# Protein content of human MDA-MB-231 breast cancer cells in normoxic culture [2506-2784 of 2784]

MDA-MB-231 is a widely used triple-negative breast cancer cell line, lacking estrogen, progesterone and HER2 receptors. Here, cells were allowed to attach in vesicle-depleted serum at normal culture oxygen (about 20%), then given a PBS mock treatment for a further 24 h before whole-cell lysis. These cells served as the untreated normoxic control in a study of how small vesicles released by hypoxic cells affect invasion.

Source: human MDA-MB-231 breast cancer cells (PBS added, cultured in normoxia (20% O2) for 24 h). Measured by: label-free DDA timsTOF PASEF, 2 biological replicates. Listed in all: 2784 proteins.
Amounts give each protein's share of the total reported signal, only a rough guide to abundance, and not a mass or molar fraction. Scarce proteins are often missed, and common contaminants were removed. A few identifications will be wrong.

PPP2R5E, Serine/threonine-protein phosphatase 2A 56 kDa regulatory subunit epsilon isoform	4.8 ppm
SEPHS1, Selenide, water dikinase 1	4.8 ppm
RAB5A, Ras-related protein Rab-5A	4.8 ppm
SRP54, Signal recognition particle subunit SRP54	4.7 ppm
GUK1, Guanylate kinase	4.7 ppm
MFN2, Mitofusin-2	4.7 ppm
PLXNB2, Plexin-B2	4.7 ppm
ILK, Scaffold protein ILK	4.7 ppm
AURKA/AURKC, Aurora kinase A	4.7 ppm
RNF2, E3 ubiquitin-protein ligase RING2	4.7 ppm
CD47, Leukocyte surface antigen CD47	4.7 ppm
DDX39A, ATP-dependent RNA helicase DDX39A	4.7 ppm
GSTT2B/GSTT2, Glutathione S-transferase theta-2B	4.6 ppm
NDUFS8, NADH dehydrogenase [ubiquinone] iron-sulfur protein 8, mitochondrial	4.6 ppm
DHX36, ATP-dependent DNA/RNA helicase DHX36	4.6 ppm
NTPCR, Cancer-related nucleoside-triphosphatase	4.6 ppm
CSNK1G3/CSNK1G1, Casein kinase I isoform gamma-3	4.6 ppm
F3, Tissue factor	4.6 ppm
PDCD4, Programmed cell death protein 4	4.6 ppm
KIF20A, Kinesin-like protein KIF20A	4.5 ppm
LYPLA2, Acyl-protein thioesterase 2	4.5 ppm
LYN, Tyrosine-protein kinase Lyn	4.5 ppm
STEAP3, Metalloreductase STEAP3	4.5 ppm
AGTRAP, Type-1 angiotensin II receptor-associated protein	4.4 ppm
KDM2A, Lysine-specific demethylase 2A	4.4 ppm
TPP1, Tripeptidyl-peptidase 1	4.4 ppm
TELO2, Telomere length regulation protein TEL2 homolog	4.4 ppm
GPS1, COP9 signalosome complex subunit 1	4.4 ppm
USP15, Ubiquitin carboxyl-terminal hydrolase 15	4.4 ppm
BTN2A1, Butyrophilin subfamily 2 member A1	4.4 ppm
CLIP1, CAP-Gly domain-containing linker protein 1	4.4 ppm
RRAGA/RRAGB, Ras-related GTP-binding protein A	4.4 ppm
AACS, Acetoacetyl-CoA synthetase	4.4 ppm
AP3B1, AP-3 complex subunit beta-1	4.3 ppm
PLK1, Serine/threonine-protein kinase PLK1	4.3 ppm
ZNF280C, Zinc finger protein 280C	4.3 ppm
DDX23, Probable ATP-dependent RNA helicase DDX23	4.3 ppm
PAK4, Serine/threonine-protein kinase PAK 4	4.3 ppm
HNRNPLL, Heterogeneous nuclear ribonucleoprotein L-like	4.3 ppm
RCC1L, RCC1-like G exchanging factor-like protein	4.3 ppm
RRAS, Ras-related protein R-Ras	4.2 ppm
MPG, DNA-3-methyladenine glycosylase	4.2 ppm
ATP6V0A1, V-type proton ATPase 116 kDa subunit a 1	4.2 ppm
CPSF1, Cleavage and polyadenylation specificity factor subunit 1	4.2 ppm
GDAP1, Ganglioside-induced differentiation-associated protein 1	4.1 ppm
UBE2Z, Ubiquitin-conjugating enzyme E2 Z	4.1 ppm
TMEM192, Transmembrane protein 192	4.1 ppm
SMARCC1, SWI/SNF complex subunit SMARCC1	4.1 ppm
GNL1, Guanine nucleotide-binding protein-like 1	4.1 ppm
HSPA14, Heat shock 70 kDa protein 14	4.1 ppm
EIF2B3, Translation initiation factor eIF2B subunit gamma	4.1 ppm
MITD1, MIT domain-containing protein 1	4.1 ppm
ATP6V1H, V-type proton ATPase subunit H	4.1 ppm
VTA1, Vacuolar protein sorting-associated protein VTA1 homolog	4 ppm
LRRC8C, Volume-regulated anion channel subunit LRRC8C	4 ppm
YIPF4, Protein YIPF4	4 ppm
CCNB1, G2/mitotic-specific cyclin-B1	4 ppm
RBBP9, Serine hydrolase RBBP9	4 ppm
TIGAR, Fructose-2,6-bisphosphatase TIGAR	4 ppm
ITM2B, Integral membrane protein 2B	4 ppm
UBE2O, (E3-independent) E2 ubiquitin-conjugating enzyme	4 ppm
NIPBL, Nipped-B-like protein	3.9 ppm
SLC30A9, Proton-coupled zinc antiporter SLC30A9, mitochondrial	3.9 ppm
MAP4K4, Mitogen-activated protein kinase kinase kinase kinase 4	3.9 ppm
MAPK14, Mitogen-activated protein kinase 14	3.9 ppm
PI4K2A, Phosphatidylinositol 4-kinase type 2-alpha	3.9 ppm
SNX12, Sorting nexin-12	3.9 ppm
COL3A1, Collagen alpha-1(III) chain	3.9 ppm
NQO2, Ribosyldihydronicotinamide dehydrogenase [quinone]	3.9 ppm
ENDOD1, Endonuclease domain-containing 1 protein	3.9 ppm
PLBD2, Putative phospholipase B-like 2	3.9 ppm
CLEC3B, Tetranectin	3.9 ppm
FIP1L1, Pre-mRNA 3'-end-processing factor FIP1	3.8 ppm
TGFBI, Transforming growth factor-beta-induced protein ig-h3	3.8 ppm
BABAM2, BRISC and BRCA1-A complex member 2	3.8 ppm
ATP6V1E1, V-type proton ATPase subunit E 1	3.8 ppm
CD81, CD81 antigen	3.8 ppm
CTBP1, C-terminal-binding protein 1	3.8 ppm
MLKL, Mixed lineage kinase domain-like protein	3.8 ppm
UBASH3B, Ubiquitin-associated and SH3 domain-containing protein B	3.7 ppm
IFITM3/IFITM1/IFITM2, Interferon-induced transmembrane protein 3	3.7 ppm
NADK2, NAD kinase 2, mitochondrial	3.7 ppm
BTAF1, TATA-binding protein-associated factor 172	3.7 ppm
ATP6V1G1, V-type proton ATPase subunit G 1	3.7 ppm
RAB38, Ras-related protein Rab-38	3.7 ppm
DHRS7B, Dehydrogenase/reductase SDR family member 7B	3.7 ppm
LYRM7, Complex III assembly factor LYRM7	3.6 ppm
RAD50, DNA repair protein RAD50	3.6 ppm
DMD, Dystrophin	3.6 ppm
DAXX, Death domain-associated protein 6	3.6 ppm
ITGA5, Integrin alpha-5	3.6 ppm
POF1B, Protein POF1B	3.6 ppm
NARS2, Asparaginyl-tRNA synthetase	3.6 ppm
ARF6, ADP-ribosylation factor 6	3.5 ppm
TBL2, Transducin beta-like protein 2	3.5 ppm
TRIM33, E3 ubiquitin-protein ligase TRIM33	3.5 ppm
FHOD1, FH1/FH2 domain-containing protein 1	3.5 ppm
WBP2, WW domain-binding protein 2	3.5 ppm
WDR48, WD repeat-containing protein 48	3.5 ppm
SFXN4, Sideroflexin-4	3.5 ppm
STXBP1, Syntaxin-binding protein 1	3.5 ppm
CHMP3, Charged multivesicular body protein 3	3.5 ppm
APPL1, DCC-interacting protein 13-alpha	3.5 ppm
IRGQ, Immunity-related GTPase family Q protein	3.4 ppm
TOP3A, DNA topoisomerase 3-alpha	3.4 ppm
CDK4, Cyclin-dependent kinase 4	3.4 ppm
PPP1R7, Protein phosphatase 1 regulatory subunit 7	3.4 ppm
ANKRD17/ANKHD1, Ankyrin repeat domain-containing protein 17	3.4 ppm
PHLDA1, Pleckstrin homology-like domain family A member 1	3.4 ppm
CSRP2, Cysteine and glycine-rich protein 2	3.4 ppm
GYG1, Glycogenin-1	3.4 ppm
BPNT1, 3'(2'),5'-bisphosphate nucleotidase 1	3.4 ppm
LMO7, LIM domain only protein 7	3.4 ppm
ORC2, Origin recognition complex subunit 2	3.4 ppm
ROCK2, Rho-associated protein kinase 2	3.3 ppm
RAB23, Ras-related protein Rab-23	3.3 ppm
ADD1, Alpha-adducin	3.3 ppm
EIF2B2, Translation initiation factor eIF2B subunit beta	3.3 ppm
GLA, Alpha-galactosidase A	3.3 ppm
ATG3, Ubiquitin-like-conjugating enzyme ATG3	3.3 ppm
UNC119B/UNC119, Protein unc-119 homolog B	3.3 ppm
NELFB, Negative elongation factor B	3.3 ppm
TRNT1, CCA tRNA nucleotidyltransferase 1, mitochondrial	3.2 ppm
DHPS, Deoxyhypusine synthase	3.2 ppm
ZC3H11A, Zinc finger CCCH domain-containing protein 11A	3.2 ppm
NR2C2AP, Nuclear receptor 2C2-associated protein	3.2 ppm
RABGAP1, Rab GTPase-activating protein 1	3.2 ppm
CLDND1, Claudin domain-containing protein 1	3.2 ppm
PIP4P1, Type 1 phosphatidylinositol 4,5-bisphosphate 4-phosphatase	3.2 ppm
GLMN, Glomulin	3.1 ppm
NUCB2, Nucleobindin-2	3.1 ppm
PLCD3, 1-phosphatidylinositol 4,5-bisphosphate phosphodiesterase delta-3	3.1 ppm
HECTD1, E3 ubiquitin-protein ligase HECTD1	3.1 ppm
ARHGAP18, Rho GTPase-activating protein 18	3.1 ppm
DNM1L, Dynamin-1-like protein	3.1 ppm
ARIH2, E3 ubiquitin-protein ligase ARIH2	3.1 ppm
UCHL5, Ubiquitin carboxyl-terminal hydrolase isozyme L5	3.1 ppm
HIP1R, Huntingtin-interacting protein 1-related protein	3.1 ppm
SRA1, Steroid receptor RNA activator 1	3 ppm
PPP1R8, Nuclear inhibitor of protein phosphatase 1	3 ppm
POLR2I, DNA-directed RNA polymerase II subunit RPB9	3 ppm
IMPDH1, Inosine-5'-monophosphate dehydrogenase 1	3 ppm
RIC8A, Chaperone Ric-8A	3 ppm
RB1, Retinoblastoma-associated protein	3 ppm
DERA, Deoxyribose-phosphate aldolase	3 ppm
ATP2C1, Calcium-transporting ATPase type 2C member 1	3 ppm
SLC30A1, Proton-coupled zinc antiporter SLC30A1	3 ppm
UBE2A, Ubiquitin-conjugating enzyme E2 A	2.9 ppm
GAN, Gigaxonin	2.9 ppm
RCN2, Reticulocalbin-2	2.9 ppm
TNPO3, Transportin-3	2.9 ppm
RANBP9/RANBP10, Ran-binding protein 9	2.9 ppm
POFUT1, GDP-fucose protein O-fucosyltransferase 1	2.9 ppm
SDC1, Syndecan-1	2.9 ppm
ABCC1, Multidrug resistance-associated protein 1	2.8 ppm
FMNL2, Formin-like protein 2	2.8 ppm
ATXN2L, Ataxin-2-like protein	2.8 ppm
RFX2/RFX3/RFX1, DNA-binding protein RFX2	2.8 ppm
CUL1, Cullin-1	2.8 ppm
PFKM, ATP-dependent 6-phosphofructokinase, muscle type	2.8 ppm
SNX9, Sorting nexin-9	2.8 ppm
SRI, Sorcin	2.8 ppm
PACSIN2, Protein kinase C and casein kinase substrate in neurons protein 2	2.8 ppm
TIMM29, Mitochondrial import inner membrane translocase subunit Tim29	2.8 ppm
PALLD, Palladin	2.7 ppm
GPC1, Glypican-1	2.7 ppm
CLPX, ATP-dependent clpX-like chaperone, mitochondrial	2.7 ppm
AP3M1, AP-3 complex subunit mu-1	2.7 ppm
ITGAV, Integrin alpha-V	2.7 ppm
SLC39A10, Zinc transporter ZIP10	2.7 ppm
MVB12A, Multivesicular body subunit 12A	2.7 ppm
RNF213, E3 ubiquitin-protein ligase RNF213	2.6 ppm
LLGL1, Lethal(2) giant larvae protein homolog 1	2.6 ppm
CHID1, Chitinase domain-containing protein 1	2.6 ppm
SEC23IP, SEC23-interacting protein	2.6 ppm
GNE, Bifunctional UDP-N-acetylglucosamine 2-epimerase/N-acetylmannosamine kinase	2.6 ppm
ASDURF, ASNSD1 upstream open reading frame protein	2.6 ppm
TUBGCP3, Gamma-tubulin complex component 3	2.6 ppm
TXLNG, Gamma-taxilin	2.6 ppm
GALK1, Galactokinase	2.6 ppm
COASY, Bifunctional coenzyme A synthase	2.5 ppm
ATXN10, Ataxin-10	2.5 ppm
STX18, Syntaxin-18	2.5 ppm
S100A9, Protein S100-A9	2.5 ppm
NAA25, N-alpha-acetyltransferase 25, NatB auxiliary subunit	2.5 ppm
ARHGAP29, Rho GTPase-activating protein 29	2.5 ppm
ELP2, Elongator complex protein 2	2.4 ppm
ATP6V1A, V-type proton ATPase catalytic subunit A	2.4 ppm
MRE11, Double-strand break repair protein MRE11	2.4 ppm
GMPPB, Mannose-1-phosphate guanylyltransferase catalytic subunit beta	2.4 ppm
TBC1D15, TBC1 domain family member 15	2.4 ppm
MMTAG2, Multiple myeloma tumor-associated protein 2	2.4 ppm
TCAF1, TRPM8 channel-associated factor 1	2.4 ppm
MYO19, Unconventional myosin-XIX	2.4 ppm
SYNE3, Nesprin-3	2.4 ppm
ADAM17, Disintegrin and metalloproteinase domain-containing protein 17	2.4 ppm
ADGRG1, Adhesion G-protein coupled receptor G1	2.4 ppm
TMBIM1, Protein lifeguard 3	2.4 ppm
SCRN2, Secernin-2	2.4 ppm
POLR1A, DNA-directed RNA polymerase I subunit RPA1	2.3 ppm
STK10, Serine/threonine-protein kinase 10	2.3 ppm
MKRN2, E3 ubiquitin-protein ligase makorin-2	2.3 ppm
TBCC, Tubulin-specific chaperone C	2.3 ppm
KRAS, GTPase KRas	2.3 ppm
CDC27, Cell division cycle protein 27 homolog	2.3 ppm
SCLY, Selenocysteine lyase	2.3 ppm
RUSF1, RUS family member 1	2.3 ppm
IBA57, Iron-sulfur cluster assembly factor IBA57, mitochondrial	2.3 ppm
PCYT1A/PCYT1B, Choline-phosphate cytidylyltransferase A	2.3 ppm
GAR1, H/ACA ribonucleoprotein complex subunit 1	2.2 ppm
HDDC2, 5'-deoxynucleotidase HDDC2	2.2 ppm
RBM15, RNA-binding protein 15	2.2 ppm
SMC6, Structural maintenance of chromosomes protein 6	2.2 ppm
MET, Hepatocyte growth factor receptor	2.1 ppm
ZNF185, Zinc finger protein 185	2.1 ppm
APBB1IP, Amyloid beta A4 precursor protein-binding family B member 1-interacting protein	2.1 ppm
EDC3, Enhancer of mRNA-decapping protein 3	2.1 ppm
ATP11C, Phospholipid-transporting ATPase IG	2.1 ppm
MFGE8, Lactadherin	2.1 ppm
LRWD1, Leucine-rich repeat and WD repeat-containing protein 1	2.1 ppm
BID, BH3-interacting domain death agonist	2.1 ppm
FAT1, Protocadherin Fat 1	2.1 ppm
CD276, CD276 antigen	2.1 ppm
ATP6AP1, V-type proton ATPase subunit S1	2 ppm
NPLOC4, Nuclear protein localization protein 4 homolog	2 ppm
BRD3, Bromodomain-containing protein 3	2 ppm
TUBGCP2, Gamma-tubulin complex component 2	1.9 ppm
AASS, Alpha-aminoadipic semialdehyde synthase, mitochondrial	1.9 ppm
TUBB2A, Tubulin beta-2A chain	1.9 ppm
EIF2B5, Translation initiation factor eIF2B subunit epsilon	1.9 ppm
RPA3, Replication protein A 14 kDa subunit	1.8 ppm
MICU1, Calcium uptake protein 1, mitochondrial	1.8 ppm
SLC16A7, Monocarboxylate transporter 2	1.8 ppm
SYMPK, Symplekin	1.8 ppm
NFXL1, NF-X1-type zinc finger protein NFXL1	1.8 ppm
LMAN2L, VIP36-like protein	1.8 ppm
BRCC3, Lys-63-specific deubiquitinase BRCC36	1.8 ppm
ZCCHC8, Zinc finger CCHC domain-containing protein 8	1.7 ppm
CUSTOS, Protein CUSTOS	1.7 ppm
EIF3M, Eukaryotic translation initiation factor 3 subunit M	1.6 ppm
PML, Protein PML	1.6 ppm
EIF4G2, Eukaryotic translation initiation factor 4 gamma 2	1.5 ppm
CRLF3, Cytokine receptor-like factor 3	1.5 ppm
FAM107B, Protein FAM107B	1.5 ppm
ELMO2, Engulfment and cell motility protein 2	1.5 ppm
WAPL, Wings apart-like protein homolog	1.5 ppm
KIFC1, Kinesin-like protein KIFC1	1.5 ppm
KIRREL1, Kin of IRRE-like protein 1	1.4 ppm
NUP50, Nuclear pore complex protein Nup50	1.4 ppm
PHLDA2, Pleckstrin homology-like domain family A member 2	1.4 ppm
GOLGA7, Golgin subfamily A member 7	1.4 ppm
PLCG1, 1-phosphatidylinositol 4,5-bisphosphate phosphodiesterase gamma-1	1.3 ppm
EEF1A2, Elongation factor 1-alpha 2	1.3 ppm
ANAPC1, Anaphase-promoting complex subunit 1	1.3 ppm
QTRT2, Queuine tRNA-ribosyltransferase accessory subunit 2	1.3 ppm
NDUFA12, NADH dehydrogenase [ubiquinone] 1 alpha subcomplex subunit 12	1.2 ppm
CZIB, CXXC motif containing zinc binding protein	1.2 ppm
TBC1D4, TBC1 domain family member 4	1.2 ppm
OSGEP, tRNA N6-adenosine threonylcarbamoyltransferase	1.2 ppm
DOCK10, Dedicator of cytokinesis protein 10	1.1 ppm
TTI1, TELO2-interacting protein 1 homolog	1.1 ppm
GNAQ, Guanine nucleotide-binding protein G(q) subunit alpha	1.1 ppm
TEX10, Testis-expressed protein 10	1.1 ppm
CTNNBL1, Beta-catenin-like protein 1	1.1 ppm
ANO6, Anoctamin-6	1 ppm
ITPRID2, Protein ITPRID2	1 ppm
POLR2A, DNA-directed RNA polymerase II subunit RPB1	1 ppm
RAB27B, Ras-related protein Rab-27B	0.99 ppm
TMF1, TATA element modulatory factor	0.99 ppm
PRKAA1, 5'-AMP-activated protein kinase catalytic subunit alpha-1	0.99 ppm
ARHGEF18, Rho guanine nucleotide exchange factor 18	0.98 ppm
GYS1, Glycogen [starch] synthase, muscle	0.93 ppm
TMX4, Thioredoxin-related transmembrane protein 4	0.92 ppm
LYPLA1, Acyl-protein thioesterase 1	0.83 ppm
PICALM, Phosphatidylinositol-binding clathrin assembly protein	0.76 ppm
SETD7, Histone-lysine N-methyltransferase SETD7	0.74 ppm
SLC26A2, Sulfate transporter	0.73 ppm
ZW10, Centromere/kinetochore protein zw10 homolog	0.49 ppm
PLAT, Tissue-type plasminogen activator	0.33 ppm